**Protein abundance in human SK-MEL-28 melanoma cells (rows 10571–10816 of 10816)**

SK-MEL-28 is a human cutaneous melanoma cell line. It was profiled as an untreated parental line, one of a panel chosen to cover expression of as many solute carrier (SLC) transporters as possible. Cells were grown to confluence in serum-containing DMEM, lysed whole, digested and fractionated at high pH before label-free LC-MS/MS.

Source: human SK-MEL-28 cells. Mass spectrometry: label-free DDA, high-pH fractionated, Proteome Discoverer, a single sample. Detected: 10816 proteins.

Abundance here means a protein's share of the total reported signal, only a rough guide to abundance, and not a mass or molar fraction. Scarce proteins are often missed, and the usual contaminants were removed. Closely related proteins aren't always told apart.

Adhesion G-protein coupled receptor F1 (ADGRF1): 0.07 ppm; Receptor tyrosine-protein kinase erbB-4 (ERBB4): 0.069 ppm; Ankyrin repeat domain-containing protein 2 (ANKRD2): 0.069 ppm; von Willebrand factor A domain-containing protein 5B2 (VWA5B2): 0.069 ppm; Tumor necrosis factor receptor superfamily member 10D (TNFRSF10D): 0.069 ppm; UDP-glucuronosyltransferase 2B15 (UGT2B15): 0.069 ppm; Protogenin (PRTG): 0.069 ppm; Protein kinase C-binding protein NELL2 (NELL2): 0.069 ppm; Small integral membrane protein 19 (SMIM19): 0.068 ppm.
Peroxisome proliferator-activated receptor gamma (PPARG): 0.068 ppm; Dual specificity protein phosphatase 16 (DUSP16): 0.068 ppm; SH3 and cysteine-rich domain-containing protein (STAC): 0.068 ppm; Protein naked cuticle homolog 2 (NKD2): 0.068 ppm; Zinc finger protein 468 (ZNF468): 0.068 ppm; Protein INSYN2B (INSYN2B): 0.067 ppm; BCL11 transcription factor A (BCL11A): 0.067 ppm; Carbohydrate-responsive element-binding protein (MLXIPL): 0.067 ppm; Leucine-rich repeat-containing protein 34 (LRRC34): 0.067 ppm.
Zinc finger protein 32 (ZNF32): 0.067 ppm; Coiled-coil domain-containing protein 112 (CCDC112): 0.066 ppm; Probable imidazolonepropionase (AMDHD1): 0.066 ppm; NACHT, LRR and PYD domains-containing protein 1 (NLRP1): 0.066 ppm; Transmembrane protein 184B (TMEM184B): 0.065 ppm; Zinc finger protein 41 homolog (ZFP41): 0.065 ppm; Solute carrier family 35 member G2 (SLC35G2): 0.065 ppm; tRNA methyltransferase 10 homolog B (TRMT10B): 0.065 ppm; Glucoside xylosyltransferase 2 (GXYLT2): 0.065 ppm.
Synaptotagmin-14 (SYT14): 0.065 ppm; Nuclear receptor subfamily 1 group I member 2 (NR1I2): 0.064 ppm; Sterile alpha motif domain-containing protein 12 (SAMD12): 0.064 ppm; Rap guanine nucleotide exchange factor-like 1 (RAPGEFL1): 0.064 ppm; Ankyrin repeat domain-containing protein 1 (ANKRD1): 0.064 ppm; Serine/threonine-protein kinase PLK4 (PLK4): 0.063 ppm; Serine/threonine-protein kinase Kist (UHMK1): 0.063 ppm; Zinc finger protein 25 (ZNF25): 0.063 ppm; Stathmin domain-containing protein 1 (STMND1): 0.063 ppm.
Zinc finger protein 419 (ZNF419): 0.063 ppm; Zinc finger protein 660 (ZNF660): 0.062 ppm; Peroxisome biogenesis factor 2 (PEX2): 0.062 ppm; Dual specificity protein phosphatase 19 (DUSP19): 0.062 ppm; Protein KRBA1 (KRBA1): 0.062 ppm; Dual specificity protein phosphatase 5 (DUSP5): 0.062 ppm; Meiosis-specific nuclear structural protein 1 (MNS1): 0.061 ppm; Thiamine pyrophosphokinase 1 (TPK1): 0.061 ppm; Zinc finger protein 398 (ZNF398): 0.061 ppm.
Uncharacterized protein C2orf15 (C2orf15): 0.061 ppm; Amphiregulin (AREG): 0.061 ppm; Frizzled-3 (FZD3): 0.06 ppm; EF-hand domain-containing protein 1 (EFHC1): 0.06 ppm; CST complex subunit TEN1 (TEN1): 0.06 ppm; Coiled-coil domain-containing protein 28B (CCDC28B): 0.059 ppm; Fas-binding factor 1 (FBF1): 0.059 ppm; Ecto-NOX disulfide-thiol exchanger 2 (ENOX2): 0.059 ppm; Oxysterols receptor LXR-alpha (NR1H3): 0.059 ppm.
Polypeptide N-acetylgalactosaminyltransferase-like 6 (GALNTL6): 0.059 ppm; Transcription factor EB (TFEB): 0.059 ppm; E3 ubiquitin ligase RNF157 (RNF157): 0.059 ppm; Protein Tob1 (TOB1): 0.058 ppm; Proprotein convertase subtilisin/kexin type 7 (PCSK7): 0.058 ppm; Serine/threonine-protein kinase PAK 5 (PAK5): 0.058 ppm; Guanylate-binding protein 3 (GBP3): 0.058 ppm; Zinc finger protein 586 (ZNF586): 0.058 ppm; Protein APCDD1-like (APCDD1L): 0.058 ppm.
Zinc finger protein 709 (ZNF709): 0.058 ppm; Sulfate anion transporter 1 (SLC26A1): 0.057 ppm; Alanine--glyoxylate aminotransferase 2, mitochondrial (AGXT2): 0.057 ppm; Polyadenylate-binding protein-interacting protein 2B (PAIP2B): 0.057 ppm; Serine/threonine-protein kinase PDIK1L (PDIK1L): 0.057 ppm; Inward rectifier potassium channel 2 (KCNJ2): 0.056 ppm; Indian hedgehog protein (IHH): 0.056 ppm; Beta-1,3-N-acetylglucosaminyltransferase lunatic fringe (LFNG): 0.056 ppm; Zinc finger CCCH domain-containing protein 6 (ZC3H6): 0.056 ppm.
Protocadherin beta-13 (PCDHB13): 0.056 ppm; Transmembrane protease serine 4 (TMPRSS4): 0.056 ppm; Zinc finger protein 34 (ZNF34): 0.056 ppm; Ankyrin repeat domain-containing protein 63 (ANKRD63): 0.056 ppm; Acyl-CoA-binding domain-containing protein 4 (ACBD4): 0.056 ppm; Zinc finger protein 799 (ZNF799): 0.055 ppm; Citrate synthase-lysine N-methyltransferase CSKMT, mitochondrial (CSKMT): 0.055 ppm; Ubiquitin carboxyl-terminal hydrolase 21 (USP21): 0.055 ppm; ATP synthase subunit C lysine N-methyltransferase (ATPSCKMT): 0.055 ppm.
Interferon regulatory factor 8 (IRF8): 0.055 ppm; Reticulon-4 receptor-like 2 (RTN4RL2): 0.055 ppm; Uncharacterized protein DKFZp434B061 (LOC100271840): 0.055 ppm; PR domain-containing protein 11 (PRDM11): 0.054 ppm; Guanine nucleotide-binding protein G(z) subunit alpha (GNAZ): 0.054 ppm; Cyclin-D-binding Myb-like transcription factor 1 (DMTF1): 0.054 ppm; Glioma pathogenesis-related protein 1 (GLIPR1): 0.054 ppm; Neuronal acetylcholine receptor subunit alpha-5 (CHRNA5): 0.053 ppm; P3 protein (SLC10A3): 0.053 ppm.
Zinc finger and SCAN domain-containing protein 22 (ZSCAN22): 0.053 ppm; Arylsulfatase J (ARSJ): 0.053 ppm; Platelet endothelial cell adhesion molecule (PECAM1): 0.053 ppm; B-cell receptor CD22 (CD22): 0.052 ppm; Homeobox protein Hox-A9 (HOXA9): 0.052 ppm; Transmembrane protein 163 (TMEM163): 0.052 ppm; Palmitoyltransferase ZDHHC9 (ZDHHC9): 0.051 ppm; Protein crumbs homolog 3 (CRB3): 0.051 ppm; Membrane-associated phosphatidylinositol transfer protein 3 (PITPNM3): 0.05 ppm.
Insulin-like growth factor-binding protein 5 (IGFBP5): 0.05 ppm; 4-hydroxyphenylpyruvate dioxygenase (HPD): 0.05 ppm; Zinc finger protein 749 (ZNF749): 0.05 ppm; Zinc finger protein 181 (ZNF181): 0.049 ppm; Zinc finger protein ZFAT (ZFAT): 0.049 ppm; Protoheme IX farnesyltransferase, mitochondrial (COX10): 0.049 ppm; THAP domain-containing protein 10 (THAP10): 0.049 ppm; Interleukin-17 receptor B (IL17RB): 0.048 ppm; Lebercilin (LCA5): 0.048 ppm.
Short-chain dehydrogenase/reductase family 42E member 1 (SDR42E1): 0.048 ppm; RING finger protein 122 (RNF122): 0.048 ppm; Arrestin domain-containing protein 2 (ARRDC2): 0.048 ppm; Coiled-coil domain-containing protein 69 (CCDC69): 0.048 ppm; Cytosolic beta-glucosidase (GBA3): 0.047 ppm; ATP-binding cassette sub-family D member 2 (ABCD2): 0.047 ppm; Tigger transposable element-derived protein 1 (TIGD1): 0.047 ppm; Muellerian-inhibiting factor (AMH): 0.046 ppm; Cysteine-rich tail protein 1 (CYSRT1): 0.046 ppm.
Coagulation factor XII (F12): 0.046 ppm; NF-kappa-B inhibitor zeta (NFKBIZ): 0.045 ppm; Mastermind-like domain-containing protein 1 (MAMLD1): 0.045 ppm; N-acetylaspartylglutamate synthase A (RIMKLA): 0.045 ppm; ABC-type oligopeptide transporter ABCB9 (ABCB9): 0.045 ppm; Grainyhead-like protein 3 homolog (GRHL3): 0.044 ppm; Transcription factor AP-2-epsilon (TFAP2E): 0.044 ppm; Rab-interacting lysosomal protein (RILP): 0.044 ppm; ATP-dependent RNA helicase DDX3Y (DDX3Y): 0.044 ppm.
Thyroid hormone receptor alpha (THRA): 0.043 ppm; Chondroitin sulfate N-acetylgalactosaminyltransferase 1 (CSGALNACT1): 0.043 ppm; Protein ABHD14A (ABHD14A): 0.043 ppm; Zinc finger protein 354C (ZNF354C): 0.042 ppm; Cysteine/serine-rich nuclear protein 2 (CSRNP2): 0.042 ppm; Mineralocorticoid receptor (NR3C2): 0.042 ppm; Dedicator of cytokinesis protein 3 (DOCK3): 0.042 ppm; RNA-binding motif, single-stranded-interacting protein 3 (RBMS3): 0.042 ppm; Histone deacetylase 11 (HDAC11): 0.042 ppm.
Tesmin (TESMIN): 0.042 ppm; TBCC domain-containing protein 1 (TBCCD1): 0.042 ppm; Potassium voltage-gated channel subfamily B member 2 (KCNB2): 0.041 ppm; Leucine-rich repeat and fibronectin type-III domain-containing protein 4 (LRFN4): 0.041 ppm; Zinc finger protein with KRAB and SCAN domains 2 (ZKSCAN2): 0.04 ppm; Talin rod domain-containing protein 1 (TLNRD1): 0.04 ppm; Zinc finger protein 614 (ZNF614): 0.04 ppm; Wilms tumor protein 1-interacting protein (WTIP): 0.04 ppm; Zinc finger and BTB domain-containing protein 16 (ZBTB16): 0.04 ppm.
Cysteine-rich secretory protein 3 (CRISP3): 0.04 ppm; Xanthine dehydrogenase/oxidase (XDH): 0.039 ppm; Lysophosphatidic acid receptor 2 (LPAR2): 0.039 ppm; DNA-directed RNA polymerase III subunit RPC7-like (POLR3GL): 0.039 ppm; Ras association domain-containing protein 10 (RASSF10): 0.039 ppm; Betaine--homocysteine S-methyltransferase 1 (BHMT): 0.039 ppm; Putative histone-lysine N-methyltransferase PRDM6 (PRDM6): 0.039 ppm; Zinc finger protein 75A (ZNF75A): 0.039 ppm; Apolipoprotein L3 (APOL3): 0.038 ppm.
PR domain zinc finger protein 4 (PRDM4): 0.038 ppm; E3 ubiquitin-protein ligase TRIM15 (TRIM15): 0.038 ppm; Cell cycle control protein 50B (TMEM30B): 0.038 ppm; Forkhead box protein D2 (FOXD2): 0.038 ppm; MAGUK p55 subfamily member 3 (MPP3): 0.037 ppm; Alcohol dehydrogenase 1C (ADH1C): 0.037 ppm; Cytoplasmic polyadenylation element-binding protein 3 (CPEB3): 0.037 ppm; Neurexophilin-4 (NXPH4): 0.037 ppm; Disintegrin and metalloproteinase domain-containing protein 28 (ADAM28): 0.036 ppm.
Protein associated with UVRAG as autophagy enhancer (RUBCNL): 0.036 ppm; Ankyrin repeat and SOCS box protein 4 (ASB4): 0.036 ppm; Basic helix-loop-helix ARNT-like protein 2 (BMAL2): 0.036 ppm; Protein turtle homolog A (IGSF9): 0.035 ppm; Band 4.1-like protein 4A (EPB41L4A): 0.035 ppm; NPC1-like intracellular cholesterol transporter 1 (NPC1L1): 0.035 ppm; Zinc finger protein 501 (ZNF501): 0.035 ppm; CDK5 and ABL1 enzyme substrate 2 (CABLES2): 0.035 ppm; Protein Wnt-5a (WNT5A): 0.035 ppm.
BBSome complex assembly protein BBS10 (BBS10): 0.035 ppm; GRB2-associated and regulator of MAPK protein 2 (GAREM2): 0.035 ppm; Methylcytosine dioxygenase TET3 (TET3): 0.034 ppm; 2-aminomuconic semialdehyde dehydrogenase (ALDH8A1): 0.034 ppm; Homeobox protein Nkx-2.5 (NKX2-5): 0.034 ppm; Myeloid cell surface antigen CD33 (CD33): 0.033 ppm; SLC2A4 regulator (SLC2A4RG): 0.033 ppm; 4-galactosyl-N-acetylglucosaminide 3-alpha-L-fucosyltransferase 9 (FUT9): 0.033 ppm; Thyroid hormone receptor beta (THRB): 0.033 ppm.
Follistatin-related protein 3 (FSTL3): 0.032 ppm; Roundabout homolog 3 (ROBO3): 0.031 ppm; Aurora kinase A- and ninein-interacting protein (AUNIP): 0.031 ppm; Zinc finger protein 23 (ZNF23): 0.031 ppm; Zinc finger protein 28 (ZNF28): 0.031 ppm; Sex comb on midleg-like protein 1 (SCML1): 0.03 ppm; Paraneoplastic antigen-like protein 8A (PNMA8A): 0.03 ppm; Homeobox protein Hox-C10 (HOXC10): 0.03 ppm; Kelch-like protein 29 (KLHL29): 0.03 ppm.
UL16-binding protein 1 (ULBP1): 0.03 ppm; Zinc finger protein 684 (ZNF684): 0.029 ppm; Zinc finger protein 675 (ZNF675): 0.029 ppm; Paired mesoderm homeobox protein 1 (PRRX1): 0.029 ppm; Peroxisomal succinyl-coenzyme A thioesterase (ACOT4): 0.028 ppm; DnaJ homolog subfamily C member 24 (DNAJC24): 0.028 ppm; Leishmanolysin-like peptidase (LMLN): 0.028 ppm; Rieske domain-containing protein (RFESD): 0.028 ppm; Mitochondrial inner membrane protease subunit 2 (IMMP2L): 0.027 ppm.
Forkhead box protein R2 (FOXR2): 0.026 ppm; Striated muscle preferentially expressed protein kinase (SPEG): 0.026 ppm; Tissue factor pathway inhibitor (TFPI): 0.026 ppm; AarF domain-containing protein kinase 1 (ADCK1): 0.026 ppm; Inactive serine protease PAMR1 (PAMR1): 0.025 ppm; PACRG-like protein (PACRGL): 0.025 ppm; E3 ubiquitin-protein ligase RNF217 (RNF217): 0.024 ppm; Lysine-specific demethylase 7A (KDM7A): 0.024 ppm; Zinc finger SWIM domain-containing protein 7 (ZSWIM7): 0.023 ppm.
Histone H1.4 (H1-4): 0.023 ppm; Dimethylglycine dehydrogenase, mitochondrial (DMGDH): 0.023 ppm; Actin-like protein 8 (ACTL8): 0.022 ppm; Inositol 1,4,5-trisphosphate receptor-interacting protein-like 1 (ITPRIPL1): 0.022 ppm; Membrane protein FAM174A (FAM174A): 0.021 ppm; Zinc finger protein 529 (ZNF529): 0.021 ppm; 24-hydroxycholesterol 7-alpha-hydroxylase (CYP39A1): 0.021 ppm; Solute carrier family 41 member 2 (SLC41A2): 0.021 ppm; Amyloid beta A4 precursor protein-binding family B member 1-interacting protein (APBB1IP): 0.02 ppm.
Reticulophagy regulator 1 (RETREG1): 0.02 ppm; Zinc finger protein 572 (ZNF572): 0.02 ppm; Sodium/bile acid cotransporter 7 (SLC10A7): 0.02 ppm; Uncharacterized protein KIAA0232 (KIAA0232): 0.02 ppm; Zinc finger protein 701 (ZNF701): 0.019 ppm; Growth-regulated alpha protein (CXCL1): 0.019 ppm; Histone-lysine N-methyltransferase KMT5C (KMT5C): 0.018 ppm; Zinc finger homeobox protein 2 (ZFHX2): 0.018 ppm; Endothelin-converting enzyme-like 1 (ECEL1): 0.017 ppm.
Zinc finger protein 774 (ZNF774): 0.017 ppm; Transcription factor Sp8 (SP8): 0.016 ppm; Gypsy retrotransposon integrase-like protein 1 (GIN1): 0.015 ppm; Putative nucleotidyltransferase MAB21L1 (MAB21L1): 0.015 ppm; Zinc finger protein 486 (ZNF486): 0.015 ppm; Zinc finger protein 285 (ZNF285): 0.015 ppm; Protein phosphatase EYA1 (EYA1): 0.015 ppm; Zinc finger protein 175 (ZNF175): 0.014 ppm; Protein PPP4R3C (PPP4R3C): 0.014 ppm.
Disintegrin and metalloproteinase domain-containing protein 11 (ADAM11): 0.014 ppm; Zinc finger MYM-type protein 5 (ZMYM5): 0.012 ppm; Zinc finger protein 554 (ZNF554): 0.012 ppm; Neutrophil cytosol factor 2 (NCF2): 0.012 ppm; B-cell linker protein (BLNK): 0.011 ppm; Cyclin-I (CCNI): 0.011 ppm; Potassium-transporting ATPase alpha chain 1 (ATP4A): 0.0092 ppm; PWWP domain-containing DNA repair factor 3B (PWWP3B): 0.0087 ppm; Tumor necrosis factor receptor superfamily member 10C (TNFRSF10C): 0.0086 ppm.
Zinc finger protein GLIS3 (GLIS3): 0.0064 ppm; Zinc finger protein 37A (ZNF37A): 0.0061 ppm; XIAP-associated factor 1 (XAF1): 0.0056 ppm.